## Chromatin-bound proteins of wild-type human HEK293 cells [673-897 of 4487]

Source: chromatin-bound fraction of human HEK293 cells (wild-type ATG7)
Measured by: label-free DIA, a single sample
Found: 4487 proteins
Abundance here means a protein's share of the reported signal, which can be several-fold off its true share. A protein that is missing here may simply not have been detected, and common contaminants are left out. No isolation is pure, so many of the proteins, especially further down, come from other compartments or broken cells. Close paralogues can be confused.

| gene name | protein | abundance (ppm) |
| --- | --- | --- |
| RPL24 | Large ribosomal subunit protein eL24 | 210 |
| GATAD2B | Transcriptional repressor p66-beta | 210 |
| TOE1 | Target of EGR1 protein 1 | 210 |
| ANAPC2 | Anaphase-promoting complex subunit 2 | 210 |
| CHLSN | Protein cholesin | 210 |
| ATRX | Transcriptional regulator ATRX | 210 |
| NOP53 | Ribosome biogenesis protein NOP53 | 210 |
| MECP2 | Methyl-CpG-binding protein 2 | 210 |
| RPF2 | Ribosome production factor 2 homolog | 210 |
| SUB1 | Activated RNA polymerase II transcriptional coactivator p15 | 210 |
| CHTOP | Chromatin target of PRMT1 protein | 210 |
| STAG1 | Cohesin subunit SA-1 | 210 |
| ZMYND8 | MYND-type zinc finger-containing chromatin reader ZMYND8 | 210 |
| PNO1 | RNA-binding protein PNO1 | 210 |
| PPP1R10 | Serine/threonine-protein phosphatase 1 regulatory subunit 10 | 210 |
| POLR1D | DNA-directed RNA polymerases I and III subunit RPAC2 | 210 |
| CDK11B | Cyclin-dependent kinase 11B | 210 |
| RBBP6 | E3 ubiquitin-protein ligase RBBP6 | 200 |
| CTTN | Src substrate cortactin | 200 |
| CEP72 | Centrosomal protein of 72 kDa | 200 |
| RSL24D1 | Probable ribosome biogenesis protein RLP24 | 200 |
| EEF2 | Elongation factor 2 | 200 |
| KIF2A | Kinesin-like protein KIF2A | 200 |
| WDR5 | WD repeat-containing protein 5 | 200 |
| EIF2S2 | Eukaryotic translation initiation factor 2 subunit 2 | 200 |
| ANAPC4 | Anaphase-promoting complex subunit 4 | 200 |
| BEND3 | BEN domain-containing protein 3 | 200 |
| GRWD1 | Glutamate-rich WD repeat-containing protein 1 | 200 |
| SMPD4 | Sphingomyelin phosphodiesterase 4 | 200 |
| IMMT | MICOS complex subunit MIC60 | 200 |
| LUC7L3 | Luc7-like protein 3 | 200 |
| KAT7 | Histone acetyltransferase KAT7 | 200 |
| QARS1 | Glutamine--tRNA ligase | 200 |
| SLX9 | Ribosome biogenesis protein SLX9 homolog | 200 |
| ARPC4 | Actin-related protein 2/3 complex subunit 4 | 200 |
| ATAD2 | ATPase family AAA domain-containing protein 2 | 200 |
| SRFBP1 | Serum response factor-binding protein 1 | 200 |
| TFAM | Transcription factor A, mitochondrial | 200 |
| PPP1CC | Serine/threonine-protein phosphatase PP1-gamma catalytic subunit | 200 |
| SCAF11 | Protein SCAF11 | 200 |
| SMC6 | Structural maintenance of chromosomes protein 6 | 200 |
| MARS1 | Methionine--tRNA ligase, cytoplasmic | 200 |
| KIF14 | Kinesin-like protein KIF14 | 200 |
| MPG | DNA-3-methyladenine glycosylase | 200 |
| LIN28B | Protein lin-28 homolog B | 200 |
| MYO6 | Unconventional myosin-VI | 200 |
| BRD1 | Bromodomain-containing protein 1 | 200 |
| PPWD1 | Peptidylprolyl isomerase domain and WD repeat-containing protein 1 | 200 |
| SPTBN2 | Spectrin beta chain, non-erythrocytic 2 | 200 |
| DHX33 | ATP-dependent RNA helicase DHX33 | 200 |
| SRPK1 | SRSF protein kinase 1 | 200 |
| RARS1 | Arginine--tRNA ligase, cytoplasmic | 200 |
| NUP35 | Nucleoporin NUP35 | 190 |
| EXOSC1 | Exosome complex component CSL4 | 190 |
| NUP58 | Nucleoporin p58/p45 | 190 |
| LUZP1 | Leucine zipper protein 1 | 190 |
| TASOR2 | Protein TASOR 2 | 190 |
| NSD1 | Histone-lysine N-methyltransferase, H3 lysine-36 specific | 190 |
| KLHL15 | Kelch-like protein 15 | 190 |
| MRPL12 | Large ribosomal subunit protein bL12m | 190 |
| PPP2R1A | Serine/threonine-protein phosphatase 2A 65 kDa regulatory subunit A alpha isoform | 190 |
| SCAF1 | Splicing factor, arginine/serine-rich 19 | 190 |
| OGT | UDP-N-acetylglucosamine--peptide N-acetylglucosaminyltransferase 110 kDa subunit | 190 |
| TEX10 | Testis-expressed protein 10 | 190 |
| TTF2 | Transcription termination factor 2 | 190 |
| UBE2I | SUMO-conjugating enzyme UBC9 | 190 |
| SHMT2 | Serine hydroxymethyltransferase, mitochondrial | 190 |
| BACC1 | BPTF-associated chromatin complex component 1 | 190 |
| ATAD3A | ATPase family AAA domain-containing protein 3A | 190 |
| CCT3 | T-complex protein 1 subunit gamma | 190 |
| CUX1 | Homeobox protein cut-like 1 | 180 |
| INTS13 | Integrator complex subunit 13 | 180 |
| PABPN1 | Polyadenylate-binding protein 2 | 180 |
| CTBP1 | C-terminal-binding protein 1 | 180 |
| CHD8 | Chromodomain-helicase-DNA-binding protein 8 | 180 |
| KDM1B | Lysine-specific histone demethylase 2 | 180 |
| PRDX1 | Peroxiredoxin-1 | 180 |
| TRMT1L | tRNA (guanine(27)-N(2))-dimethyltransferase | 180 |
| ADD3 | Gamma-adducin | 180 |
| ZNF207 | BUB3-interacting and GLEBS motif-containing protein ZNF207 | 180 |
| ARID1B | AT-rich interactive domain-containing protein 1B | 180 |
| SAMM50 | Sorting and assembly machinery component 50 homolog | 180 |
| SET | Protein SET | 180 |
| FUBP1 | Far upstream element-binding protein 1 | 180 |
| SRRT | Serrate RNA effector molecule homolog | 180 |
| NUP62 | Nuclear pore glycoprotein p62 | 180 |
| SENP3 | Sentrin-specific protease 3 | 180 |
| KRT19 | Keratin, type I cytoskeletal 19 | 180 |
| KMT2D | Histone-lysine N-methyltransferase 2D | 180 |
| EIF4A1 | Eukaryotic initiation factor 4A-I | 180 |
| EMC1 | ER membrane protein complex subunit 1 | 180 |
| PCM1 | Pericentriolar material 1 protein | 180 |
| IWS1 | Protein IWS1 homolog | 180 |
| MED14 | Mediator of RNA polymerase II transcription subunit 14 | 180 |
| PRPF31 | U4/U6 small nuclear ribonucleoprotein Prp31 | 180 |
| RNF2 | E3 ubiquitin-protein ligase RING2 | 180 |
| CHD1 | Chromodomain-helicase-DNA-binding protein 1 | 170 |
| BSG | Basigin | 170 |
| PPIE | Peptidyl-prolyl cis-trans isomerase E | 170 |
| HNRNPUL1 | Heterogeneous nuclear ribonucleoprotein U-like protein 1 | 170 |
| THOC3 | THO complex subunit 3 | 170 |
| GEMIN5 | Gem-associated protein 5 | 170 |
| POLR2L | DNA-directed RNA polymerases I, II, and III subunit RPABC5 | 170 |
| BRPF3 | Bromodomain and PHD finger-containing protein 3 | 170 |
| L3MBTL3 | Lethal(3)malignant brain tumor-like protein 3 | 170 |
| COX5A | Cytochrome c oxidase subunit 5A, mitochondrial | 170 |
| HMGB3 | High mobility group protein B3 | 170 |
| WDR6 | tRNA (34-2'-O)-methyltransferase regulator WDR6 | 170 |
| MFAP1 | Microfibrillar-associated protein 1 | 170 |
| GNB1 | Guanine nucleotide-binding protein G(I)/G(S)/G(T) subunit beta-1 | 170 |
| SART3 | Spliceosome associated factor 3, U4/U6 recycling protein | 170 |
| POLR1F | DNA-directed RNA polymerase I subunit RPA43 | 170 |
| PPP1CB | Serine/threonine-protein phosphatase PP1-beta catalytic subunit | 170 |
| ZC3HC1 | Zinc finger C3HC-type protein 1 | 170 |
| RAI1 | Retinoic acid-induced protein 1 | 170 |
| ZCCHC8 | Zinc finger CCHC domain-containing protein 8 | 170 |
| INTS10 | Integrator complex subunit 10 | 170 |
| PPIA | Peptidyl-prolyl cis-trans isomerase A | 170 |
| TIAL1 | Nucleolysin TIAR | 160 |
| TUBA1A | Tubulin alpha-1A chain | 160 |
| PI4KA | Phosphatidylinositol 4-kinase alpha | 160 |
| SMARCD1 | SWI/SNF-related matrix-associated actin-dependent regulator of chromatin subfamily D member 1 | 160 |
| SRSF3 | Serine/arginine-rich splicing factor 3 | 160 |
| TIMM13 | Mitochondrial import inner membrane translocase subunit Tim13 | 160 |
| PHF14 | PHD finger protein 14 | 160 |
| VAPA | Vesicle-associated membrane protein-associated protein A | 160 |
| MAD1L1 | Mitotic spindle assembly checkpoint protein MAD1 | 160 |
| SMARCC2 | SWI/SNF complex subunit SMARCC2 | 160 |
| KIF4A | Chromosome-associated kinesin KIF4A | 160 |
| MSH2 | DNA mismatch repair protein Msh2 | 160 |
| NOP16 | Nucleolar protein 16 | 160 |
| EZH2 | Histone-lysine N-methyltransferase EZH2 | 160 |
| SFSWAP | Splicing factor, suppressor of white-apricot homolog | 160 |
| CCT2 | T-complex protein 1 subunit beta | 160 |
| LONP1 | Lon protease homolog, mitochondrial | 160 |
| GPATCH4 | G patch domain-containing protein 4 | 160 |
| BLM | RecQ-like DNA helicase BLM | 160 |
| CSNK2B | Casein kinase II subunit beta | 160 |
| GLE1 | mRNA export factor GLE1 | 160 |
| RBBP5 | Retinoblastoma-binding protein 5 | 160 |
| MBD3 | Methyl-CpG-binding domain protein 3 | 160 |
| ZNF318 | Zinc finger protein 318 | 160 |
| SKIC8 | Superkiller complex protein 8 | 160 |
| HIRA | Protein HIRA | 160 |
| CSNK2A2 | Casein kinase II subunit alpha' | 160 |
| EIF5B | Eukaryotic translation initiation factor 5B | 160 |
| NDUFS1 | NADH-ubiquinone oxidoreductase 75 kDa subunit, mitochondrial | 160 |
| RPP30 | Ribonuclease P protein subunit p30 | 150 |
| RBM6 | RNA-binding protein 6 | 150 |
| CORO1C | Coronin-1C | 150 |
| NES | Nestin | 150 |
| DOCK7 | Dedicator of cytokinesis protein 7 | 150 |
| RBM15 | RNA-binding protein 15 | 150 |
| MED1 | Mediator of RNA polymerase II transcription subunit 1 | 150 |
| SUN1 | SUN domain-containing protein 1 | 150 |
| KRI1 | Protein KRI1 homolog | 150 |
| CBX5 | Chromobox protein homolog 5 | 150 |
| TCP1 | T-complex protein 1 subunit alpha | 150 |
| STAU1 | Double-stranded RNA-binding protein Staufen homolog 1 | 150 |
| CFL1 | Cofilin-1 | 150 |
| MCM3AP | Germinal-center associated nuclear protein | 150 |
| KIN | DNA/RNA-binding protein KIN17 | 150 |
| RFC3 | Replication factor C subunit 3 | 150 |
| DIS3 | Exosome complex exonuclease RRP44 | 150 |
| SRSF10 | Serine/arginine-rich splicing factor 10 | 150 |
| NOC3L | Nucleolar complex protein 3 homolog | 150 |
| TFCP2 | Alpha-globin transcription factor CP2 | 150 |
| RAB33B | Ras-related protein Rab-33B | 150 |
| RAB15 | Ras-related protein Rab-15 | 150 |
| ADD1 | Alpha-adducin | 150 |
| TAF6 | Transcription initiation factor TFIID subunit 6 | 150 |
| ZNF292 | Zinc finger protein 292 | 150 |
| EIF3CL | Eukaryotic translation initiation factor 3 subunit C-like protein | 150 |
| EIF3C | Eukaryotic translation initiation factor 3 subunit C | 150 |
| RBM8A | RNA-binding protein 8A | 150 |
| AURKB | Aurora kinase B | 150 |
| URB2 | Unhealthy ribosome biogenesis protein 2 homolog | 150 |
| INTS4 | Integrator complex subunit 4 | 150 |
| PABPC4 | Polyadenylate-binding protein 4 | 150 |
| RCC1 | Regulator of chromosome condensation | 150 |
| RLF | Zinc finger protein Rlf | 150 |
| CENPV | Centromere protein V | 150 |
| SMNDC1 | Survival of motor neuron-related-splicing factor 30 | 150 |
| CMSS1 | Protein CMSS1 | 140 |
| RTRAF | RNA transcription, translation and transport factor protein | 140 |
| FLOT2 | Flotillin-2 | 140 |
| CAPZB | F-actin-capping protein subunit beta | 140 |
| KDM2B | Lysine-specific demethylase 2B | 140 |
| CCT4 | T-complex protein 1 subunit delta | 140 |
| RBM5 | RNA-binding protein 5 | 140 |
| ZC3HAV1 | Zinc finger CCCH-type antiviral protein 1 | 140 |
| AFF4 | AF4/FMR2 family member 4 | 140 |
| DNMT3A | DNA (cytosine-5)-methyltransferase 3A | 140 |
| MPHOSPH10 | U3 small nucleolar ribonucleoprotein protein MPP10 | 140 |
| IMP3 | U3 small nucleolar ribonucleoprotein protein IMP3 | 140 |
| EIF3A | Eukaryotic translation initiation factor 3 subunit A | 140 |
| RPL21 | Large ribosomal subunit protein eL21 | 140 |
| NOL8 | Nucleolar protein 8 | 140 |
| POLE | DNA polymerase epsilon catalytic subunit A | 140 |
| SMC4 | Structural maintenance of chromosomes protein 4 | 140 |
| RPL9 | Large ribosomal subunit protein uL6 | 140 |
| EXOSC8 | Exosome complex component RRP43 | 140 |
| CWC22 | Pre-mRNA-splicing factor CWC22 homolog | 140 |
| DDX55 | ATP-dependent RNA helicase DDX55 | 140 |
| YWHAZ | 14-3-3 protein zeta/delta | 140 |
| BRD3 | Bromodomain-containing protein 3 | 140 |
| PPP1R12A | Protein phosphatase 1 regulatory subunit 12A | 140 |
| CPSF4 | Cleavage and polyadenylation specificity factor subunit 4 | 140 |
| MORF4L1 | Mortality factor 4-like protein 1 | 140 |
| EWSR1 | RNA-binding protein EWS | 140 |
| SUZ12 | Polycomb protein SUZ12 | 140 |
| RPRD1A | Regulation of nuclear pre-mRNA domain-containing protein 1A | 140 |
| HMGB2 | High mobility group protein B2 | 140 |
| GEMIN4 | Gem-associated protein 4 | 140 |
| FSAF1 | 40S small subunit processome assembly factor 1 | 140 |
| MAP4 | Microtubule-associated protein 4 | 140 |
| FLOT1 | Flotillin-1 | 140 |
| NDUFA13 | NADH dehydrogenase [ubiquinone] 1 alpha subcomplex subunit 13 | 140 |
| CCDC86 | Coiled-coil domain-containing protein 86 | 140 |
| RPS19BP1 | Active regulator of SIRT1 | 140 |
| CCDC47 | PAT complex subunit CCDC47 | 140 |
| ANAPC5 | Anaphase-promoting complex subunit 5 | 130 |
| ZNF346 | Zinc finger protein 346 | 130 |
| AKAP8 | A-kinase anchor protein 8 | 130 |
| MYO1D | Unconventional myosin-Id | 130 |